**EIF5B1 – Eukaryotic initiation factor, eIF-5B___(1 of 1) K03243 - translation initiation factor 5B (EIF5B), Chlamydomonas reinhardtii**

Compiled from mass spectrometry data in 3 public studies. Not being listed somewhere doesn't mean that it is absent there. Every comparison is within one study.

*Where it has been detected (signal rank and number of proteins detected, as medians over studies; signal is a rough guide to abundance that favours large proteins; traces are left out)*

cultured cells | no. 1300 of 3000 (3 studies, 980 to 1400)

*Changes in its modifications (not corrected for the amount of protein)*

S822 phosphorylation (CHLRE_02g078100v5): high light for 24 h vs normal light, in Chlamydomonas reinhardtii cells grown photoautotrophically in TP medium (strains CC-124, CC-125 and CC-4375 IFT46::YFP): 3-fold lower (n=12)
T807 phosphorylation (CHLRE_02g078100v5): high light for 24 h vs normal light, in Chlamydomonas reinhardtii cells grown photoautotrophically in TP medium (strains CC-124, CC-125 and CC-4375 IFT46::YFP): 2.2-fold lower (n=12)